## rplI Large ribosomal subunit protein bL9, Bacillus subtilis [P37437]

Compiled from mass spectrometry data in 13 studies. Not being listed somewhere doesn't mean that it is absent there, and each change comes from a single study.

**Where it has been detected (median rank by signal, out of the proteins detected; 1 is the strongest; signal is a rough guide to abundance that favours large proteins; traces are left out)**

• cultured cells  no. 170 of 1600 (8 studies, middle half 140 to 210)
• spores and germinating cells  no. 200 of 1500 (1 study)
• pellicle biofilm  no. 260 of 2500 (1 study)
• spores  no. 410 of 1500 (2 studies, 380 to 440)

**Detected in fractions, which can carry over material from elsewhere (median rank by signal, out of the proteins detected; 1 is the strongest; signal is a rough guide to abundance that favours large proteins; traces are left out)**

• cultured cells, cytosol  no. 160 of 800 (1 study)
• cultured cells, soluble fraction  no. 410 of 1700 (1 study)

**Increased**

• 15 min at 54 °C vs before heat shock, wild type, in Bacillus subtilis cultures grown in LB medium at 37 °C: 3.1× (n=3)
• 30 min at 54 °C vs before heat shock, wild type, in Bacillus subtilis cultures grown in LB medium at 37 °C: 3.7× (n=3)
• 60 min at 54 °C vs before heat shock, wild type, in Bacillus subtilis cultures grown in LB medium at 37 °C: 4.1× (n=3)
• 30 min at 54 °C vs before heat shock, ymcA deletion, in Bacillus subtilis cultures grown in LB medium at 37 °C: 2.2× (n=3); this study has 2 more such comparisons